## Homo sapiens Clathrin heavy chain 2 (CLTCL1)

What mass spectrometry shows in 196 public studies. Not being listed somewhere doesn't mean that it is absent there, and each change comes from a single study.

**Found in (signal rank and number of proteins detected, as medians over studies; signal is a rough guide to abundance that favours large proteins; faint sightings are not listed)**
parietal cortex: rank 100 of 3700 (1 study)
temporal lobe: rank 120 of 3800 (1 study)
occipital cortex: rank 120 of 3800 (1 study)
MCF7-TR cells: rank 120 of 3100 (1 study)
Caki-1 cells: rank 120 of 2200 (1 study)
medulla oblongata: rank 160 of 2900 (1 study)
frontal cortex: rank 190 of 3700 (3 studies, 100 to 2200)
medulloblastoma: rank 270 of 7200 (1 study)
trophectoderm-like cells: rank 320 of 8600 (1 study)
HFFF2 cells (Homo sapiens with Human betaherpesvirus 5): rank 290 of 6800 (1 study)
T-ALL cells: rank 170 of 2100 (1 study)
cortical plate: rank 220 of 2600 (1 study)
ACH-3P cells: rank 220 of 2600 (1 study)
Flp-In T-REx 293 cells: rank 390 of 8300 (1 study)
SiHa cells: rank 170 of 1400 (1 study)
urinary bladder: rank 180 of 1600 (1 study)
lymphoma cell lines: rank 450 of 9100 (1 study)
HFFF2 cells: rank 430 of 6700 (1 study)
decidua: rank 250 of 1900 (1 study)
chorionic villi: rank 230 of 1500 (1 study)
aortic smooth muscle cells: rank 460 of 5300 (1 study)
retina: rank 300 of 2100 (1 study)
kidney tubules: rank 500 of 5000 (1 study)
adrenal gland: rank 470 of 3600 (1 study)
PANC-1 cells: rank 710 of 7800 (3 studies, 510 to 2400)
C-33 A cells: rank 300 of 1400 (1 study)
MCF10A cells: rank 680 of 6800 (4 studies, 230 to 3000)
placenta: rank 420 of 2500 (1 study)
prostate: rank 450 of 2500 (1 study)
SEM cells: rank 820 of 8100 (1 study)
appendix: rank 430 of 2000 (1 study)
iPSC-derived astrocytes: rank 800 of 6800 (2 studies, 140 to 1500)
endometrium: rank 610 of 4000 (1 study)
ventricular zone: rank 500 of 2600 (1 study)
thyroid: rank 480 of 2200 (1 study)
anus: rank 520 of 2600 (1 study)
heart: rank 610 of 3200 (2 studies, 590 to 630)
MFM223 and MDA-MB-231 cells: rank 940 of 6900 (1 study)
A2780 cells: rank 810 of 5000 (2 studies, 210 to 1400)
soleus muscle: rank 880 of 5800 (1 study)
HFF-1 cells: rank 950 of 6500 (2 studies, 170 to 1700)
pluripotent stem cells: rank 890 of 5600 (1 study)
seminal vesicle: rank 510 of 1800 (1 study)
skeletal muscle myotubes: rank 720 of 3600 (1 study)
spleen: rank 710 of 3200 (1 study)
MO3.13 cells: rank 540 of 1700 (3 studies, 370 to 660)
leukemic stem/progenitor cells: rank 1200 of 7800 (1 study)
blood neutrophils: rank 840 of 4100 (3 studies, 170 to 2200)
KCNR cells: rank 1200 of 8700 (1 study)
MAST109 cells: rank 1300 of 8700 (1 study)
Mast97 cells: rank 1300 of 8700 (1 study)
mobilized peripheral blood CD34+ cells: rank 1300 of 8300 (1 study)
NCI-H660 cells: rank 1500 of 9500 (1 study)
SH-SY5Y cells: rank 1400 of 7500 (7 studies, 170 to 3600)
iPSC-derived neural stem cells (Homo sapiens with Zika virus): rank 640 of 1500 (1 study)
SW1990 cells: rank 1400 of 7000 (1 study)
cerebellum: rank 1000 of 3600 (2 studies, 260 to 1800)
skeletal muscle: rank 1100 of 4200 (3 studies, 800 to 2700)
hCMEC/D3 cells: rank 1300 of 5500 (2 studies, 140 to 2500)
EGI-1 cells: rank 1400 of 5800 (1 study)
iPSC-derived neurons: rank 1500 of 6900 (3 studies, 600 to 1900)
testis: rank 1200 of 3900 (2 studies, 810 to 1500)
iPSC-derived neural stem cells (Homo sapiens with Dengue virus): rank 740 of 1500 (1 study)
sperm: rank 1600 of 6300 (2 studies, 610 to 2500)
iPSC-derived neural stem cells: rank 780 of 1500 (1 study)
MV4-11 cells: rank 1600 of 6000 (3 studies, 460 to 3500)
cultured adipocytes: rank 1700 of 6000 (1 study)
lung microvascular endothelial cells: rank 1600 of 4600 (1 study)
semen: rank 1000 of 1800 (1 study)
ovary: rank 1500 of 3600 (2 studies, 640 to 2300)
keratinocytes: rank 1600 of 4000 (3 studies, 1300 to 1700)
MOLM-13 cells: rank 2200 of 7600 (2 studies, 260 to 4000)
skeletal muscle fibers: rank 1300 of 2400 (1 study)
tonsil: rank 1600 of 3600 (2 studies, 310 to 2900)
monocyte-derived mature dendritic cells (Homo sapiens with Human alphaherpesvirus 2): rank 1700 of 3800 (1 study)
BT40 cells: rank 1800 of 4600 (1 study)
lung adenocarcinoma cells: rank 2300 of 7100 (2 studies, 720 to 3900)
OVCAR-3 cells: rank 2600 of 8700 (2 studies, 160 to 5100)
iPSC-derived midbrain dopaminergic neurons: rank 2400 of 6800 (2 studies, 1100 to 3700)
MCF7 cells: rank 1600 of 3100 (10 studies, middle half 790 to 2900)
transplanted colon organoids: rank 2000 of 4700 (1 study)
colon organoids: rank 2100 of 5400 (2 studies, 1400 to 2900)
lymph node: rank 1300 of 2000 (1 study)
iPSC-derived microglia: rank 1900 of 4500 (2 studies, 900 to 3000)
cardiac organoids: rank 2400 of 6600 (1 study)
high-grade glioma: rank 2000 of 4600 (1 study)
A549 cells: rank 2600 of 7500 (9 studies, middle half 380 to 2800)
kidney: rank 2600 of 6400 (1 study)
colon goblet cells: rank 2700 of 6800 (1 study)
NLF cells: rank 2000 of 3600 (1 study)
liver sinusoidal endothelial cells: rank 2800 of 6800 (1 study)
patient-derived glioblastoma cells: rank 2200 of 4100 (1 study)
Caco-2 cells: rank 2400 of 4800 (4 studies, 1100 to 4200)
OCI cells: rank 1800 of 2600 (1 study)
SUM159PT cells: rank 2800 of 6400 (1 study)
LNCaP cells: rank 3100 of 7800 (2 studies, 2000 to 4100)
mesenchymal stem cells: rank 2000 of 3300 (1 study)
monocyte-derived macrophages: rank 2800 of 6200 (2 studies, 2200 to 3400)
cerebral cortex: rank 2700 of 5600 (1 study)
HFFF-TERT fibroblasts (Homo sapiens with Human betaherpesvirus 5): rank 3200 of 7800 (1 study)
HEL92.1.7 cells: rank 2900 of 5800 (1 study)
cerebral organoids: rank 2400 of 4100 (2 studies, 1300 to 3500)
GAMG cells: rank 3100 of 6600 (1 study)
hepatocytes: rank 2700 of 5100 (1 study)
HPAC cells: rank 3100 of 6100 (1 study)
SNU-423 cells: rank 3200 of 6600 (1 study)
NBL-S cells: rank 2500 of 3900 (1 study)
A549 cells (Homo sapiens with Influenza A virus): rank 3000 of 5600 (1 study)
PC-3 cells: rank 3600 of 7700 (2 studies, 3300 to 3800)
Kasumi-1 cells: rank 3100 of 5900 (1 study)
WM239A cells: rank 3500 of 7200 (1 study)
hepatic stellate cells: rank 3300 of 6400 (1 study)
KG-1 cells: rank 3200 of 6000 (1 study)
KG-1a cells: rank 3200 of 6000 (1 study)
COR-L24 cells: rank 3900 of 8500 (1 study)
HSMM-C3 cells: rank 2700 of 4100 (1 study)
hippocampus: rank 3000 of 4800 (1 study)
monocytes: rank 2700 of 3900 (1 study)
D283 Med cells: rank 4200 of 9600 (1 study)
placenta barrier model: rank 3600 of 7000 (1 study)
CD34+ bone marrow cells: rank 2800 of 4100 (1 study)
Ramos cells: rank 3600 of 6600 (1 study)
SIG-M5 cells: rank 3400 of 5800 (1 study)
AML blasts: rank 3200 of 5000 (1 study)
mammary epithelial and breast cancer cell lines: rank 3000 of 4300 (1 study)
Hep3B2.1-7 cells: rank 3700 of 6600 (1 study)
OV81.2 cells: rank 3900 of 7200 (1 study)
HT-1080 cells: rank 4300 of 8500 (2 studies, 4100 to 4500)
EOL-1 cells: rank 3600 of 5900 (1 study)
HCT116 cells: rank 3100 of 4500 (3 studies, 1600 to 6400)
SaOS-2 cells: rank 3900 of 7000 (1 study)
Mono-Mac-6 cells: rank 3600 of 6000 (1 study)
urothelial cells (Homo sapiens with BK polyomavirus): rank 4100 of 7500 (1 study)
Caco-2 cells (Homo sapiens with Severe acute respiratory syndrome coronavirus 2): rank 4100 of 7400 (1 study)
A549 cells (Homo sapiens with Influenza B virus): rank 3500 of 5300 (1 study)
OCI-AML3 cells: rank 3800 of 6000 (1 study)
HMC3 cells: rank 4400 of 8200 (1 study)
THP-1 cells: rank 3800 of 6100 (1 study)
urothelial cells: rank 4200 of 7500 (1 study)
HL-60 cells: rank 3800 of 5900 (1 study)
cultured cancer cells: rank 4500 of 8300 (1 study)
A549-ACE2 cells (Homo sapiens with Severe acute respiratory syndrome coronavirus 2): rank 3600 of 5200 (1 study)
A549-hACE2 cells: rank 4200 of 6700 (1 study)
iPSC-derived cardiac cells: rank 4200 of 6800 (1 study)
glioblastoma cells: rank 4800 of 8700 (2 studies, 4100 to 5500)
renal proximal tubular epithelial cells (Homo sapiens with BK polyomavirus): rank 4500 of 7500 (1 study)
JeKo-1 cells: rank 3800 of 5500 (1 study)
renal proximal tubular epithelial cells: rank 4500 of 7500 (1 study)
tumor pericytes: rank 3900 of 5600 (1 study)
A549-hACE2 cells (Homo sapiens with Severe acute respiratory syndrome coronavirus 2): rank 4300 of 6700 (1 study)
Calu-3 cells (Homo sapiens with Severe acute respiratory syndrome coronavirus 2): rank 4800 of 7400 (1 study)
embryoid bodies: rank 5400 of 9500 (1 study)
Calu-3 cells: rank 4800 of 7400 (1 study)
SK-MEL-28 cells: rank 6000 of 11000 (1 study)
A-498 cells: rank 5000 of 7400 (1 study)
Merkel cell carcinoma xenograft tumor (Homo sapiens with Mus musculus): rank 6000 of 11000 (1 study)
LM2 cells: rank 5100 of 7400 (1 study)
lentoid bodies: rank 5500 of 8700 (1 study)
SW480 cells: rank 5500 of 8500 (1 study)
SW1463 cells: rank 5500 of 8600 (1 study)
MDA-MB-468 cells: rank 6300 of 11000 (1 study)
ARPE-19 cells: rank 5600 of 8300 (1 study)
Huh7 cells: rank 6100 of 9800 (3 studies, 300 to 6900)
kidney tubular epithelial cells: rank 5900 of 9200 (1 study)
LP-1 cells: rank 5600 of 8100 (1 study)
1321N1 cells: rank 7000 of 11000 (1 study)
LS180 cells: rank 7500 of 11000 (1 study)

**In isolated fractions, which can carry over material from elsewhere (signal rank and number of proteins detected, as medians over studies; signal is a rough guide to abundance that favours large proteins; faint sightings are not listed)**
retina, extracellular vesicles: rank 76 of 1300 (1 study)
middle frontal gyrus, membranes: rank 100 of 1700 (1 study)
Jurkat cells, extracellular vesicles: rank 110 of 1600 (1 study)
MRC-5 cells, membranes: rank 88 of 870 (1 study)
HEK293 cells, soluble fraction: rank 320 of 4300 (1 study)
H69AR cells, membranes: rank 160 of 830 (1 study)
HEK293 cells, mitochondria: rank 540 of 7000 (2 studies, 280 to 800)
NCCIT cells, membranes: rank 420 of 3400 (1 study)
HEK293T cells, microsomes: rank 820 of 6400 (1 study)
ASC52telo cells, extracellular vesicles: rank 780 of 3700 (1 study)
HEK293F cells, nucleus: rank 1400 of 5100 (1 study)
HEK293F cells, cytoplasm: rank 1600 of 5700 (1 study)

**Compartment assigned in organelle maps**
cytosol: NCI-H2009 cells
actin cytoskeleton, cytosol: HEK293 cells

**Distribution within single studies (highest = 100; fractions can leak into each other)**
COR-L24 cells 100, KYSE-270 cells 2, SU.86.86 cells 2
SW1990 cells 100, HPAC cells 27, Panc 10.05 cells 17, PANC-1 cells 13, down to AsPC-1 cells 1
fractions of HEK293T cells: microsomes 100, whole 71, SEC61b-positive ER membrane vesicles 42
fractions of MDA-MB-231 cells: large extracellular vesicles 100, small extracellular vesicles 28, blebbisomes 10

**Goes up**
cisplatin vs dimethylformamide vehicle [human A549 lung carcinoma cells]: 1.5x (n=5)
IFN-beta deltaS13 10x vs mock [human A549 lung epithelial cells carrying an ISG15-promoter Renilla reporter (AIR cells)]: 1.8x (n=3)
3D culture vs 2D adherent culture, control shGFP cells [human A673 Ewing sarcoma cells]: 1.3x (n=3)
LPS (24 h) vs untreated [differentiated polarized monolayers of human ARPE-19 cells]: 1.4x (n=3)
osteogenic induction for 14 days vs growth medium (day 0), mock control cells [human ASC/TERT1 adipose-derived mesenchymal stem cells carrying an empty vector]: 5.9x (n=3)
SARS-CoV infection vs mock, both vehicle-treated [primary normal human bronchial epithelial cells (NHBE) grown in culture]: 1.9x (n=6)
SARS-CoV-2 infection vs mock, both vehicle-treated [primary normal human bronchial epithelial cells (NHBE) grown in culture]: 1.6x (n=6)
differentiated cells vs stem cells [differentiated epithelial cells of human colon organoids grown in vitro vs stem cells of human colon organoids grown in vitro]: 1.7x (n=3)
IFNγ vs untreated [human HAP1 wild-type cells]: 1.9x (n=3)
9 days of differentiation vs undifferentiated iPSCs [human iPSC-derived NGN2-induced glial-free excitatory neurons (igNeurons) differentiated from iPSCs]: 1.8x (n=3)
day 40 neurons vs undifferentiated iPSCs [human iPSC-derived NGN2-induced glial-free excitatory neurons (igNeurons) differentiated from iPSCs]: 2.6x (n=3)
day 7 of neuronal induction vs undifferentiated iPSCs [human iPSC-derived cells carrying doxycycline-inducible NGN2, cultured feeder-free]: 1.6x (n=3)
day 14 of neuronal induction vs undifferentiated iPSCs [human iPSC-derived cells carrying doxycycline-inducible NGN2, cultured feeder-free]: 1.6x (n=3)
iPSC 201B7 vs parental dermal fibroblasts [human induced pluripotent stem cells 201B7 vs human dermal fibroblasts HDF1388 in culture]: quantified only in iPSC (n=3)
differentiation day 2 (48 h) vs proliferating myoblasts (day -1) [immortalized human KM155C25 skeletal muscle satellite cells]: 1.4x (n=3)
differentiation day 3 (72 h) vs proliferating myoblasts (day -1) [immortalized human KM155C25 skeletal muscle satellite cells]: 1.4x (n=3)
differentiation day 4 (96 h) vs proliferating myoblasts (day -1) [immortalized human KM155C25 skeletal muscle satellite cells]: 1.5x (n=3)
10 nM R1881 vs ethanol vehicle [human LNCaP cells grown in charcoal-stripped serum medium]: 1.6x (n=3)
palbociclib (7 days) vs DMSO [serum-free culture medium of human MDA-MB-231 breast cancer cells]: 1.4x (n=3)
day 59 duct-like organoids vs day 13 pancreatic progenitors [pancreatic cells differentiated in vitro from human embryonic stem cell line HUES8]: 1.5x (n=3)
500 nM brequinar (24 h) vs DMSO [human PaTu-8988T pancreatic cancer cells]: 1.3x (n=3)

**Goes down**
HBO1 overexpression vs empty vector [human HEK293T cells]: quantified only in vector control (n=3)
NDUFS2 knockout vs wild type [human HEK293T cells]: 1.6x (n=3)
elesclomol with CuCl2 vs vehicle (DMSO) [human HT-1080 fibrosarcoma cells]: 1.4x (n=3)
DMAG-17 (3 days) vs untreated [proliferative early-passage human IMR90 lung fibroblasts]: quantified only in untreated (n=3)
Ngn2-induced neurons (18 days) vs hiPSCs [human hiPSC-derived Ngn2-induced neurons vs human hiPSCs]: 6x (n=2)
day 7 of differentiation vs day 0 iPSCs [human Ff-I01 iPSCs differentiated into hepatocyte-like cells in 2D culture]: 2.1x (n=3)
day 9 of differentiation vs day 0 iPSCs [human Ff-I01 iPSCs differentiated into hepatocyte-like cells in 2D culture]: 2.1x (n=3)
day 11 of differentiation vs day 0 iPSCs [human Ff-I01 iPSCs differentiated into hepatocyte-like cells in 2D culture]: 1.7x (n=3)
day 13 of differentiation vs day 0 iPSCs [human Ff-I01 iPSCs differentiated into hepatocyte-like cells in 2D culture]: 1.5x (n=3)
12 h after enzymatic dissociation vs undissociated monolayer [human induced pluripotent stem cell-derived retinal pigment epithelium monolayers]: 1.7x (n=3)
differentiated vs undifferentiated, wild type [human SH-SY5Y neuroblastoma cells]: 3.1x (n=3)
differentiation for 10 days vs undifferentiated, wild type [human SH-SY5Y neuroblastoma cells]: 2.4x (n=3)
temozolomide for 6 days vs untreated [human U251 glioblastoma cells under continuous temozolomide treatment]: 1.6x (n=5)

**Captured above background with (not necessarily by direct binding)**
anti-G9a pull-down vs control IgG pull-down [immunoprecipitates from human induced pluripotent stem cells]: quantified only in G9a IP (n=3, technical repeats)

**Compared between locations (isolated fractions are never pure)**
MCF-7 vs HEK293 cells [Homo sapiens]: 1.5x higher (n=3)

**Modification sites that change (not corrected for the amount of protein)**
Y1096 tyrosine phosphorylation (P53675): CSK inhibitor (120 min) vs DMSO [human TMD8 B-cell lymphoma cells]: 2.1x higher (n=3)